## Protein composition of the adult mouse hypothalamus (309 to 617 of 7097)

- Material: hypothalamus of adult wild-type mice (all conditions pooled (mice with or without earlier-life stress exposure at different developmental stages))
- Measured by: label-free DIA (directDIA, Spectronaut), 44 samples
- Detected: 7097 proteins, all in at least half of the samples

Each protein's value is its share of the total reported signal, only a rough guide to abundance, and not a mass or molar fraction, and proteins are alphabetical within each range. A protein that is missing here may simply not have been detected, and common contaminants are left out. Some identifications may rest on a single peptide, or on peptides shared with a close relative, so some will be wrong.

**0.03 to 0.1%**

| gene name | protein name |
| --- | --- |
| Aak1 | AP2-associated protein kinase 1 |
| Aars1 | Alanine--tRNA ligase, cytoplasmic |
| Acaa2 | 3-ketoacyl-CoA thiolase, mitochondrial |
| Acadl | Long-chain specific acyl-CoA dehydrogenase, mitochondrial |
| Acp1 | Low molecular weight phosphotyrosine protein phosphatase |
| Acsl6 | Long-chain-fatty-acid--CoA ligase 6 |
| Actn4 | Alpha-actinin-4 |
| Actr2 | Actin-related protein 2 |
| Adam22 | Disintegrin and metalloproteinase domain-containing protein 22 |
| Add2 | Beta-adducin |
| Ahcyl1 | S-adenosylhomocysteine hydrolase-like protein 1 |
| Ahcyl2 | S-adenosylhomocysteine hydrolase-like 2 |
| Ak3 | GTP:AMP phosphotransferase AK3, mitochondrial |
| Akr1a1 | Aldo-keto reductase family 1 member A1 |
| Akr1b1 | Aldo-keto reductase family 1 member B1 |
| Alcam | CD166 antigen |
| Aldh1l1 | Cytosolic 10-formyltetrahydrofolate dehydrogenase |
| Aldh6a1 | Methylmalonate-semialdehyde/malonate-semialdehyde dehydrogenase [acylating], mitochondrial |
| Ank3 | Ankyrin 3, epithelial |
| Anxa6 | Annexin |
| Ap1b1 | AP-1 complex subunit beta-1 |
| Ap2a2 | AP-2 complex subunit alpha-2 |
| Apoa1 | Apolipoprotein A-I |
| Apoe | Apolipoprotein E |
| Apoo | MICOS complex subunit Mic26 |
| Arl6ip5 | PRA1 family protein 3 |
| Arpc4 | Actin-related protein 2/3 complex subunit 4 |
| Arpc5l | Actin-related protein 2/3 complex subunit 5-like protein |
| Asrgl1 | Isoaspartyl peptidase/L-asparaginase |
| Atic | Bifunctional purine biosynthesis protein ATIC |
| Atp1b2 | Sodium/potassium-transporting ATPase subunit beta-2 |
| Atp2a1 | Sarcoplasmic/endoplasmic reticulum calcium ATPase 1 |
| Atp2b2 | Plasma membrane calcium-transporting ATPase 2 |
| Atp2b3 | Calcium-transporting ATPase |
| Atp2b4 | Calcium-transporting ATPase |
| Atp5f1c | ATP synthase F(1) complex subunit gamma, mitochondrial |
| Atp5f1d | ATP synthase F(1) complex subunit delta, mitochondrial |
| Atp5mf | ATP synthase F(0) complex subunit f, mitochondrial |
| Atp5mg | ATP synthase F(0) complex subunit g, mitochondrial |
| Atp5mj | ATP synthase F(0) complex subunit j, mitochondrial |
| Atp5mk | ATP synthase F(0) complex subunit k, mitochondrial |
| Atp5pb | ATP synthase peripheral stalk subunit b, mitochondrial |
| Atp5pf | ATP synthase peripheral stalk subunit F6, mitochondrial |
| Atp6v1c1 | V-type proton ATPase subunit C 1 |
| Atp6v1d | V-type proton ATPase subunit D |
| Atp6v1e1 | V-type proton ATPase subunit E 1 |
| Atp6v1f | V-type proton ATPase subunit F |
| Atp8a1 | Phospholipid-transporting ATPase IA |
| Atxn10 | Ataxin-10 |
| Auh | Methylglutaconyl-CoA hydratase, mitochondrial |
| AW551984 | von Willebrand factor A domain-containing protein 5A |
| Btf3l4 | Transcription factor BTF3 homolog 4 |
| C1qbp | Complement component 1 Q subcomponent-binding protein, mitochondrial |
| Cacna2d1 | Voltage-dependent calcium channel subunit alpha-2/delta-1 |
| Cacybp | Calcyclin-binding protein |
| Cadm2 | Cell adhesion molecule 2 |
| Cadm3 | Cell adhesion molecule 3 |
| Cadps | Calcium-dependent secretion activator 1 |
| Cadps2 | Calcium-dependent secretion activator 2 |
| Camk2a | Calcium/calmodulin-dependent protein kinase type II subunit alpha |
| Camkv | CaM kinase-like vesicle-associated protein |
| Capn2 | Calpain-2 catalytic subunit |
| Capza2 | F-actin-capping protein subunit alpha-2 |
| Capzb | F-actin-capping protein subunit beta |
| Cbr1 | Carbonyl reductase [NADPH] 1 |
| Cct2 | T-complex protein 1 subunit beta |
| Cct5 | T-complex protein 1 subunit epsilon |
| Cct6a | T-complex protein 1 subunit zeta |
| Cd200 | OX-2 membrane glycoprotein |
| Cd47 | Leukocyte surface antigen CD47 |
| Cdk5 | Cyclin-dependent kinase 5 |
| Chchd3 | Coiled-coil-helix-coiled-coil-helix domain containing 3 |
| Cisd1 | CDGSH iron-sulfur domain-containing protein 1 |
| Clu | Clusterin |
| Cndp2 | Cytosolic non-specific dipeptidase |
| Cotl1 | Coactosin-like protein |
| Cox5a | Cytochrome c oxidase subunit 5A, mitochondrial |
| Cox6b1 | Cytochrome c oxidase subunit 6B1 |
| Cox7c | Cytochrome c oxidase subunit 7C, mitochondrial |
| Cpne6 | Copine-6 |
| Crip2 | Cysteine-rich protein 2 |
| Cryab | Alpha-crystallin B chain |
| Cse1l | Exportin-2 |
| Csrp1 | Cysteine and glycine-rich protein 1 |
| Ctsd | Cathepsin D |
| Cttn | Src substrate cortactin |
| Cyrib | CYFIP-related Rac1 interactor B |
| Dbi | Acyl-CoA-binding protein |
| Dbn1 | Drebrin |
| Dctn2 | Dynactin subunit 2 |
| Decr1 | 2,4-dienoyl-CoA reductase [(3E)-enoyl-CoA-producing], mitochondrial |
| Dlat | Dihydrolipoyllysine-residue acetyltransferase component of pyruvate dehydrogenase complex, mitochondrial |
| Dlst | Dihydrolipoyllysine-residue succinyltransferase component of 2-oxoglutarate dehydrogenase complex, mitochondrial |
| Dnaja2 | DnaJ homolog subfamily A member 2 |
| Dnajc6 | Auxilin |
| Dpysl4 | Dihydropyrimidinase-related protein 4 |
| Efhd2 | EF hand domain containing 2 |
| Ehd3 | EH domain-containing protein 3 |
| Eif4a2 | Eukaryotic initiation factor 4A-II |
| Eif5a | Eukaryotic translation initiation factor 5A-1 |
| Eno3 | Beta-enolase |
| Epb41l2 | Epb4.1l2 protein |
| Erp29 | Endoplasmic reticulum resident protein 29 |
| Esd | S-formylglutathione hydrolase |
| Etfb | Electron transfer flavoprotein subunit beta |
| Fasn | Fatty acid synthase |
| Fkbp2 | Peptidyl-prolyl cis-trans isomerase FKBP2 |
| Flot2 | Flotillin-2 |
| Fus | RNA-binding protein FUS |
| Gad1 | Glutamate decarboxylase 1 |
| Gdap1 | Ganglioside-induced differentiation-associated protein 1 |
| Gja1 | Gap junction alpha-1 protein |
| Glo1 | Lactoylglutathione lyase |
| Glod4 | Glyoxalase domain-containing protein 4 |
| Gm49601 | Septin |
| Gm49804 | Small ribosomal subunit protein eS10 |
| Gnai1 | Guanine nucleotide-binding protein G(i) subunit alpha-1 |
| Gnas | Guanine nucleotide-binding protein G(s) subunit alpha isoforms XLas |
| Gng12 | Guanine nucleotide-binding protein G(I)/G(S)/G(O) subunit gamma-12 |
| Gpd2 | Glycerol-3-phosphate dehydrogenase, mitochondrial |
| Gpm6b | Neuronal membrane glycoprotein M6-b |
| Grhpr | Glyoxylate reductase/hydroxypyruvate reductase |
| Gstm5 | Glutathione S-transferase Mu 5 |
| Gstm7 | Glutathione S-transferase Mu 7 |
| H1-5 | Histone H1.5 |
| Hacd3 | Very-long-chain (3R)-3-hydroxyacyl-CoA dehydratase 3 |
| Hadha | Trifunctional enzyme subunit alpha, mitochondrial |
| Hadhb | Trifunctional enzyme subunit beta, mitochondrial |
| Hba-a1 | Alpha globin 1 |
| Hdgfl3 | Hepatoma-derived growth factor-related protein 3 |
| Hgsnat | Heparan-alpha-glucosaminide N-acetyltransferase |
| Hibadh | 3-hydroxyisobutyrate dehydrogenase, mitochondrial |
| Hkdc1 | Hexokinase HKDC1 |
| Hnrnpa1 | Heterogeneous nuclear ribonucleoprotein A1 |
| Hnrnpd | Heterogeneous nuclear ribonucleoprotein D0 |
| Hnrnpl | Heterogeneous nuclear ribonucleoprotein L |
| Hnrnpr | Heterogeneous nuclear ribonucleoprotein Q |
| Hnrnpu | Heterogeneous nuclear ribonucleoprotein U |
| Hprt1 | Hypoxanthine-guanine phosphoribosyltransferase |
| Hras | GTPase HRas |
| Hsbp1 | Heat shock factor-binding protein 1 |
| Hspa2 | Heat shock-related 70 kDa protein 2 |
| Hsph1 | Heat shock protein 105 kDa |
| Idh1 | Isocitrate dehydrogenase [NADP] cytoplasmic |
| Idh2 | Isocitrate dehydrogenase [NADP], mitochondrial |
| Idh3b | Isocitrate dehydrogenase [NAD] subunit, mitochondrial |
| Immt | MICOS complex subunit Mic60 |
| Impa1 | Inositol-1-monophosphatase |
| Impact | Protein IMPACT |
| Ivd | Isovaleryl-CoA dehydrogenase, mitochondrial |
| Kcnj10 | ATP-sensitive inward rectifier potassium channel 10 |
| Kif21a | Kinesin-like protein KIF21A |
| Kpnb1 | Importin subunit beta-1 |
| Kras | GTPase KRas |
| L1cam | Neural cell adhesion molecule L1 |
| Lancl2 | LanC-like protein 2 |
| Lasp1 | LIM and SH3 domain protein 1 |
| Letm1 | Mitochondrial proton/calcium exchanger protein |
| Lgi1 | Leucine-rich glioma-inactivated protein 1 |
| Mag | Myelin-associated glycoprotein |
| Maoa | Amine oxidase [flavin-containing] A |
| Maob | Amine oxidase [flavin-containing] B |
| Map1lc3a | Microtubule-associated protein 1 light chain 3 alpha |
| Map4 | Microtubule-associated protein 4 |
| Mapre3 | Microtubule-associated protein RP/EB family member 3 |
| Marcks | Myristoylated alanine-rich C-kinase substrate |
| Matr3 | Matrin-3 |
| Me1 | NADP-dependent malic enzyme |
| Mif | Macrophage migration inhibitory factor |
| Mt-Cyb | Cytochrome b |
| Mtch1 | Mitochondrial carrier homolog 1 |
| Myl6 | Myosin light polypeptide 6 |
| Myo5a | Unconventional myosin-Va |
| Naca | Nascent polypeptide-associated complex subunit alpha, muscle-specific form |
| Napa | Alpha-soluble NSF attachment protein |
| Nars1 | Asparagine--tRNA ligase, cytoplasmic |
| Ncald | Neurocalcin-delta |
| Ncam2 | Neural cell adhesion molecule 2 |
| Ncdn | Neurochondrin |
| Nckap1 | Nck-associated protein 1 |
| Ndufa12 | NADH dehydrogenase [ubiquinone] 1 alpha subcomplex subunit 12 |
| Ndufa2 | NADH dehydrogenase [ubiquinone] 1 alpha subcomplex subunit 2 |
| Ndufa3 | NADH dehydrogenase [ubiquinone] 1 alpha subcomplex subunit 3 |
| Ndufa7 | NADH dehydrogenase [ubiquinone] 1 alpha subcomplex subunit 7 |
| Ndufa8 | NADH dehydrogenase [ubiquinone] 1 alpha subcomplex subunit 8 |
| Ndufb5 | NADH dehydrogenase [ubiquinone] 1 beta subcomplex subunit 5, mitochondrial |
| Ndufb8 | NADH dehydrogenase [ubiquinone] 1 beta subcomplex subunit 8, mitochondrial |
| Ndufs4 | NADH dehydrogenase [ubiquinone] iron-sulfur protein 4, mitochondrial |
| Ndufs7 | NADH dehydrogenase [ubiquinone] iron-sulfur protein 7, mitochondrial |
| Ndufs8 | NADH dehydrogenase [ubiquinone] iron-sulfur protein 8, mitochondrial |
| Ndufv1 | NADH dehydrogenase [ubiquinone] flavoprotein 1, mitochondrial |
| Necap1 | Adaptin ear-binding coat-associated protein 1 |
| Nedd8 | Ubiquitin-like protein NEDD8 |
| Nefh | Neurofilament heavy polypeptide |
| Nipsnap1 | Protein NipSnap homolog 1 |
| Nsfl1c | NSFL1 cofactor p47 |
| Ntm | Neurotrimin |
| Ogdh | 2-oxoglutarate dehydrogenase complex component E1 |
| Ogdhl | 2-oxoglutarate dehydrogenase-like, mitochondrial |
| Ola1 | Obg-like ATPase 1 |
| Omg | Oligodendrocyte-myelin glycoprotein |
| Oxct1 | Succinyl-CoA:3-ketoacid coenzyme A transferase 1, mitochondrial |
| P4hb | Protein disulfide-isomerase |
| Pabpc1 | Polyadenylate-binding protein 1 |
| Pafah1b2 | Platelet-activating factor acetylhydrolase IB subunit alpha2 |
| Pak1 | non-specific serine/threonine protein kinase |
| Pc | Pyruvate carboxylase, mitochondrial |
| Pcmt1 | Protein-L-isoaspartate(D-aspartate) O-methyltransferase |
| Pdia6 | Protein disulfide-isomerase A6 |
| Pdxk | Pyridoxal kinase |
| Pfdn4 | Prefoldin subunit 4 |
| Pfkl | ATP-dependent 6-phosphofructokinase, liver type |
| Pfkp | ATP-dependent 6-phosphofructokinase, platelet type |
| Phb1 | Prohibitin 1 |
| Picalm | Phosphatidylinositol-binding clathrin assembly protein |
| Plpp3 | Phospholipid phosphatase 3 |
| Ppid | Peptidyl-prolyl cis-trans isomerase D |
| Ppp2r2a | Serine/threonine-protein phosphatase 2A 55 kDa regulatory subunit B alpha isoform |
| Ppp2r5e | Serine/threonine-protein phosphatase 2A 56 kDa regulatory subunit epsilon isoform |
| Ppp3ca | Protein phosphatase 3 catalytic subunit alpha |
| Prkar2a | cAMP-dependent protein kinase type II-alpha regulatory subunit |
| Prkar2b | cAMP-dependent protein kinase type II-beta regulatory subunit |
| Prkca | Protein kinase C |
| Psma1 | Proteasome subunit alpha type-1 |
| Psma5 | Proteasome subunit alpha type-5 |
| Psmb2 | Proteasome subunit beta type-2 |
| Psme1 | Proteasome activator complex subunit 1 |
| Ptges3 | Prostaglandin E synthase 3 |
| Pygm | Glycogen phosphorylase, muscle form |
| Pzp | Pregnancy zone protein |
| Rab10 | Ras-related protein Rab-10 |
| Rab14 | Ras-related protein Rab-14 |
| Rab1b | Ras-related protein Rab-1B |
| Rab2a | Ras-related protein Rab-2A |
| Rab3c | Ras-related protein Rab-3C |
| Rack1 | Small ribosomal subunit protein RACK1 |
| Rala | Ras-related protein Ral-A |
| Ranbp1 | Ran-specific GTPase-activating protein |
| Rap1b | Ras-related protein Rap-1b |
| Rap2a | Ras-related protein Rap-2a |
| Rap2b | Ras-related protein Rap-2b |
| Rcn2 | Reticulocalbin-2 |
| Rdx | Radixin |
| Reep5 | Receptor expression-enhancing protein |
| Rpl12 | Large ribosomal subunit protein uL11 |
| Rpl13 | Large ribosomal subunit protein eL13 |
| Rpl13a | Large ribosomal subunit protein uL13 |
| Rpl23a | Large ribosomal subunit protein uL23 |
| Rpl31 | Large ribosomal subunit protein eL31 |
| Rpl6 | Large ribosomal subunit protein eL6 |
| Rpl7 | Large ribosomal subunit protein uL30 |
| Rplp0 | Large ribosomal subunit protein uL10 |
| Rps13 | Small ribosomal subunit protein uS15 |
| Rps14 | Small ribosomal subunit protein uS11 |
| Rps27 | Small ribosomal subunit protein eS27 |
| Rps6 | Small ribosomal subunit protein eS6 |
| Rpsa | Small ribosomal subunit protein uS2 |
| Rtn3 | Reticulon-3 |
| Rufy3 | Protein RUFY3 |
| Scn2a | Sodium channel protein type 2 subunit alpha |
| Sdha | Succinate dehydrogenase [ubiquinone] flavoprotein subunit, mitochondrial |
| Sdhb | Succinate dehydrogenase [ubiquinone] iron-sulfur subunit, mitochondrial |
| Septin3 | Neuronal-specific septin-3 |
| Septin6 | Septin-6 |
| Septin8 | Septin 8 |
| Serpina1a/Serpina1c | Alpha-1-antitrypsin 1-1 |
| Serpina3k | Serine (or cysteine) peptidase inhibitor, clade A, member 3K |
| Set | Protein SET |
| Setd2 | Histone-lysine N-methyltransferase SETD2 |
| Sfpq | Splicing factor, proline- and glutamine-rich |
| Sfxn1 | Sideroflexin-1 |
| Sgip1 | SH3-containing GRB2-like protein 3-interacting protein 1 |
| Sh3glb2 | Endophilin-B2 |
| Sirt2 | NAD-dependent protein deacetylase sirtuin-2 |
| Slc12a5 | Solute carrier family 12 member 5 |
| Slc1a4 | Neutral amino acid transporter A |
| Slc2a3 | Solute carrier family 2, facilitated glucose transporter member 3 |
| Slc6a9 | Sodium- and chloride-dependent glycine transporter 1 |
| Slc8a1 | Sodium/calcium exchanger 1 |
| Snap47 | Synaptosomal-associated protein 47 |
| Snap91 | Clathrin coat assembly protein AP180 |
| Snca | Alpha-synuclein |
| Spr | Sepiapterin reductase |
| Srsf3 | Serine/arginine-rich splicing factor 3 |
| Srsf7 | Serine/arginine-rich splicing factor 7 |
| Sucla2 | Succinate--CoA ligase [ADP-forming] subunit beta, mitochondrial |
| Suclg1 | Succinate--CoA ligase [ADP/GDP-forming] subunit alpha, mitochondrial |
| Syngr3 | Synaptogyrin-3 |
| Taldo1 | Transaldolase |
| Tecr | Very-long-chain enoyl-CoA reductase |
| Timm10 | Mitochondrial import inner membrane translocase subunit Tim10 |
| Tmod2 | Tropomodulin-2 |
| Tmsb4x | Thymosin beta-4 |
| Tom1l2 | TOM1-like protein 2 |
| Tomm70 | Mitochondrial import receptor subunit TOM70 |
| Tppp3 | Tubulin polymerization-promoting protein family member 3 |
| Ttn | Titin |
| Txnl1 | Thioredoxin-like protein 1 |
| Ube2k | Ubiquitin-conjugating enzyme E2 K |
| Ube2n | Ubiquitin-conjugating enzyme E2 N |
| Ube2v2 | Ubiquitin-conjugating enzyme E2 variant 2 |
| Ubqln1 | Ubiquilin-1 |
| Ubqln2 | Ubiquilin-2 |
| Ufm1 | Ubiquitin-fold modifier 1 |
| Uqcr11 | Cytochrome b-c1 complex subunit 10 |
| Uqcrc1 | Cytochrome b-c1 complex subunit 1, mitochondrial |
| Vamp2 | Vesicle-associated membrane protein 2 |
| Vapb | Vesicle-associated membrane protein-associated protein B |
| Vps35 | Vacuolar protein sorting-associated protein 35 |